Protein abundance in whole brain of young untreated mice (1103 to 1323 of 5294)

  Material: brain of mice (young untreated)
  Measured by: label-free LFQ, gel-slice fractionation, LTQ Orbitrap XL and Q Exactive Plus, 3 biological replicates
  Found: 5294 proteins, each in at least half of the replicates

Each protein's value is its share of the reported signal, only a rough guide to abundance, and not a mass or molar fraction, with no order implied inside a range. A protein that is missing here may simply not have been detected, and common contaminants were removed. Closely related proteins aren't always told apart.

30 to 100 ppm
Gene name	Protein name
Acat2	Acetyl-CoA acetyltransferase, cytosolic
Acsf2	Medium-chain acyl-CoA ligase ACSF2, mitochondrial
Actr3b	Actin-related protein 3B
Adam23	Disintegrin and metalloproteinase domain-containing protein 23
Adk	Adenosine kinase
Afdn	Afadin
Aldh1b1	Aldehyde dehydrogenase X, mitochondrial
Aldh9a1	4-trimethylaminobutyraldehyde dehydrogenase
Alg2	Alpha-1,3/1,6-mannosyltransferase ALG2
Antkmt	Adenine nucleotide translocase lysine N-methyltransferase
Ap1m1	AP-1 complex subunit mu-1
Aqp4	Aquaporin-4
Arf5	ADP-ribosylation factor 5
Arhgap44	Rho GTPase-activating protein 44
Arhgef12	Rho guanine nucleotide exchange factor 12
Arl8b	ADP-ribosylation factor-like protein 8B
Aspa	Aspartoacylase
Atp5f1e	ATP synthase F(1) complex subunit epsilon, mitochondrial
Atp5if1	ATPase inhibitor, mitochondrial
Blvrb	Flavin reductase (NADPH)
Braf	Serine/threonine-protein kinase B-raf
Cadm1	Cell adhesion molecule 1
Cadm4	Cell adhesion molecule 4
Cadps2	Calcium-dependent secretion activator 2
Camk1d	Calcium/calmodulin-dependent protein kinase type 1D
Camk4	Calcium/calmodulin-dependent protein kinase type IV
Camkk2	Calcium/calmodulin-dependent protein kinase kinase 2
Camsap2	Calmodulin-regulated spectrin-associated protein 2
Cdh2	Cadherin-2
Celf2	CUGBP Elav-like family member 2
Clic4	Chloride intracellular channel protein 4
Cnpy2	Protein canopy homolog 2
Copb2	Coatomer subunit beta'
Cops5	COP9 signalosome complex subunit 5
Cops6	COP9 signalosome complex subunit 6
Coro7	Coronin-7
Cpne5	Copine-5
Cttnbp2	Cortactin-binding protein 2
Cul4b	Cullin-4B
Dbnl	Drebrin-like protein
Dctn4	Dynactin subunit 4
Ddx3x/D1Pas1	ATP-dependent RNA helicase DDX3X
Dgkb	Diacylglycerol kinase beta
Dnajc10	DnaJ homolog subfamily C member 10
Dnajc13	DnaJ heat shock protein family (Hsp40) member C13
Dock10	Dedicator of cytokinesis protein 10
Eif2s3x	Eukaryotic translation initiation factor 2 subunit 3, X-linked
Eif3b	Eukaryotic translation initiation factor 3 subunit B
Eloc	Elongin-C
Endod1	Endonuclease domain-containing 1 protein
Epha4	Ephrin type-A receptor 4
Erp29	Endoplasmic reticulum resident protein 29
Exoc3	Exocyst complex component 3
Exoc7	Exocyst complex component 7
Exoc8	Exocyst complex component 8
Fbxl16	F-box/LRR-repeat protein 16
Fech	Ferrochelatase, mitochondrial
Fkbp3	Peptidyl-prolyl cis-trans isomerase FKBP3
Fkbp4	Peptidyl-prolyl cis-trans isomerase FKBP4
Flot1	Flotillin-1
G3bp2	Ras GTPase-activating protein-binding protein 2
Gaa	Lysosomal alpha-glucosidase
Gak	Cyclin-G-associated kinase
Gart	Trifunctional purine biosynthetic protein adenosine-3
Gja1	Gap junction alpha-1 protein
Glrx	Glutaredoxin-1
Gna13	Guanine nucleotide-binding protein subunit alpha-13
Gnai2	Guanine nucleotide-binding protein G(i) subunit alpha-2
Gnas	Guanine nucleotide-binding protein G(s) subunit alpha isoforms XLas
Gng12	Guanine nucleotide-binding protein G(I)/G(S)/G(O) subunit gamma-12
Gng3	Guanine nucleotide-binding protein G(I)/G(S)/G(O) subunit gamma-3
Gng7	Guanine nucleotide-binding protein G(I)/G(S)/G(O) subunit gamma-7
Grm5	Metabotropic glutamate receptor 5
Grpel1	GrpE protein homolog 1, mitochondrial
Gspt1	Eukaryotic peptide chain release factor GTP-binding subunit ERF3A
Gsto1	Glutathione S-transferase omega-1
Gstz1	Maleylacetoacetate isomerase
Gucy1a2	Guanylate cyclase soluble subunit alpha-2
H2ac20/Hist2h2aa1	Histone H2A type 2-C
Hacd3	Very-long-chain (3R)-3-hydroxyacyl-CoA dehydratase 3
Hars1	Histidine--tRNA ligase, cytoplasmic
Hebp1	Heme-binding protein 1
Hepacam	Hepatic and glial cell adhesion molecule
Hexb	Beta-hexosaminidase subunit beta
Hibch	3-hydroxyisobutyryl-CoA hydrolase, mitochondrial
Hint3	Adenosine 5'-monophosphoramidase HINT3
Hmox2	Heme oxygenase 2
Hsd17b12	Very-long-chain 3-oxoacyl-CoA reductase
Hsd17b4	Peroxisomal multifunctional enzyme type 2
Inpp1	Inositol polyphosphate 1-phosphatase
Ipo4	Importin-4
Itpa	Inosine triphosphate pyrophosphatase
Ivd	Isovaleryl-CoA dehydrogenase, mitochondrial
Kcna1	Potassium voltage-gated channel subfamily A member 1
Kif3b	Kinesin-like protein KIF3B
Klc2	Kinesin light chain 2
Lrrc59	Leucine-rich repeat-containing protein 59
Lypla2	Acyl-protein thioesterase 2
Map7d2	MAP7 domain-containing protein 2
Mark1	Serine/threonine-protein kinase MARK1
Mark2	Serine/threonine-protein kinase MARK2
Matr3	Matrin-3
Mccc1	Methylcrotonoyl-CoA carboxylase subunit alpha, mitochondrial
Me2	NAD-dependent malic enzyme, mitochondrial
Mfn2	Mitofusin-2
Mmut	Methylmalonyl-CoA mutase, mitochondrial
Mon2	Protein MON2 homolog
Mpst	3-mercaptopyruvate sulfurtransferase
Mug1	Murinoglobulin-1
Myl12b	Myosin regulatory light chain 12B
Myo6	Unconventional myosin-VI
Ndrg1	Protein NDRG1
Ndufa2	NADH dehydrogenase [ubiquinone] 1 alpha subcomplex subunit 2
Ndufb3	NADH dehydrogenase [ubiquinone] 1 beta subcomplex subunit 3
Ndufb8	NADH dehydrogenase [ubiquinone] 1 beta subcomplex subunit 8, mitochondrial
Ndufs4	NADH dehydrogenase [ubiquinone] iron-sulfur protein 4, mitochondrial
Ndufv2	NADH dehydrogenase [ubiquinone] flavoprotein 2, mitochondrial
Negr1	Neuronal growth regulator 1
Nherf1	Na(+)/H(+) exchange regulatory cofactor NHE-RF1
Nlgn2	Neuroligin-2
Nlgn3	Neuroligin-3
Nmt1	Glycylpeptide N-tetradecanoyltransferase 1
Nono	Non-POU domain-containing octamer-binding protein
Npm1	Nucleophosmin
Nrgn	Neurogranin
Ntm	Neurotrimin
Osbp	Oxysterol-binding protein 1
Pccb	Propionyl-CoA carboxylase beta chain, mitochondrial
Pcyox1	Prenylcysteine oxidase 1
Pde1a	Dual specificity calcium/calmodulin-dependent 3',5'-cyclic nucleotide phosphodiesterase 1A
Pex5l	PEX5-related protein
Pfdn1	Prefoldin subunit 1
Pgp	Glycerol-3-phosphate phosphatase
Picalm	Phosphatidylinositol-binding clathrin assembly protein
Plaa	Phospholipase A-2-activating protein
Plch2	1-phosphatidylinositol 4,5-bisphosphate phosphodiesterase eta-2
Plppr4	Phospholipid phosphatase-related protein type 4
Plxnb1	Plexin-B1
Ppfia2	Liprin-alpha-2
Ppm1h	Protein phosphatase 1H
Ppme1	Protein phosphatase methylesterase 1
Ppt1	Palmitoyl-protein thioesterase 1
Praf2	PRA1 family protein 2
Prkcsh	Glucosidase 2 subunit beta
Psmc6	26S proteasome regulatory subunit 10B
Psmd12	26S proteasome non-ATPase regulatory subunit 12
Psmd13	26S proteasome non-ATPase regulatory subunit 13
Psmd14	26S proteasome non-ATPase regulatory subunit 14
Psmd7	26S proteasome non-ATPase regulatory subunit 7
Psmd8	26S proteasome non-ATPase regulatory subunit 8
Ptk2	Focal adhesion kinase 1
Pvalb	Parvalbumin alpha
Rab5b	Ras-related protein Rab-5B
Rab6a	Ras-related protein Rab-6A
Rabggta	Geranylgeranyl transferase type-2 subunit alpha
Rad23b	UV excision repair protein RAD23 homolog B
Ralgapb	Ral GTPase-activating protein subunit beta
Rasgrf1	Ras-specific guanine nucleotide-releasing factor 1
Rheb	GTP-binding protein Rheb
Rpl12	Large ribosomal subunit protein uL11
Rpl15	Large ribosomal subunit protein eL15
Rpl24	Large ribosomal subunit protein eL24
Rpl35	Large ribosomal subunit protein uL29
Rpl8	Large ribosomal subunit protein uL2
Rpn1	Dolichyl-diphosphooligosaccharide--protein glycosyltransferase subunit 1
Rps10	Small ribosomal subunit protein eS10
Rps28	Small ribosomal subunit protein eS28
Rps6ka2	Ribosomal protein S6 kinase alpha-2
Sacs	Sacsin
Sar1a	Small COPII coat GTPase SAR1A
Sccpdh	Saccharopine dehydrogenase-like oxidoreductase
Scg2	Secretogranin-2
Selenbp1/Selenbp2	Methanethiol oxidase
Septin4	Septin-4
Serpina1d	Alpha-1-antitrypsin 1-4
Serpinb1a	Leukocyte elastase inhibitor A
Sfxn5	Sideroflexin-5
Sgsm1	Small G protein signaling modulator 1
Sh3bgrl	Adapter Sh3bgrl
Sh3bgrl3	SH3 domain-binding glutamic acid-rich-like protein 3
Sik3	Serine/threonine-protein kinase SIK3
Slc12a2	Solute carrier family 12 member 2
Slc17a6	Vesicular glutamate transporter 2
Slc1a4	Neutral amino acid transporter A
Slc2a1	Solute carrier family 2, facilitated glucose transporter member 1
Spag9	C-Jun-amino-terminal kinase-interacting protein 4
Sparcl1	SPARC-like protein 1
Sri	Sorcin
Srm	Spermidine synthase
Strap	Serine-threonine kinase receptor-associated protein
Strn3	Striatin-3
Stx12	Syntaxin-12
Stxbp5	Syntaxin-binding protein 5
Sugt1	Protein SGT1 homolog
Syn3	Synapsin-3
Tars3	Threonine--tRNA ligase 2, cytoplasmic
Tcerg1	Transcription elongation regulator 1
Tecr	Very-long-chain enoyl-CoA reductase
Tfrc	Transferrin receptor protein 1
Them4	Acyl-coenzyme A thioesterase THEM4
Timm13	Mitochondrial import inner membrane translocase subunit Tim13
Tmx2	Thioredoxin-related transmembrane protein 2
Tnks1bp1	182 kDa tankyrase-1-binding protein
Tnpo3	Transportin-3
Tpd52	Tumor protein D52
Tpd52l2	Tumor protein D54
Tpm1	Tropomyosin alpha-1 chain
Trim3	Tripartite motif-containing protein 3
Tsn	Translin
Uba6	Ubiquitin-like modifier-activating enzyme 6
Ube3a	Ubiquitin-protein ligase E3A
Ubl4a	Ubiquitin-like protein 4A
Uqcr10	Cytochrome b-c1 complex subunit 9
Usp15	Ubiquitin carboxyl-terminal hydrolase 15
Vamp1	Vesicle-associated membrane protein 1
Vps29	Vacuolar protein sorting-associated protein 29
Vps45	Vacuolar protein sorting-associated protein 45
Wasl	Actin nucleation-promoting factor WASL
Wdfy3	WD repeat and FYVE domain-containing protein 3
Wnk2	Serine/threonine-protein kinase WNK2
Xpo5	Exportin-5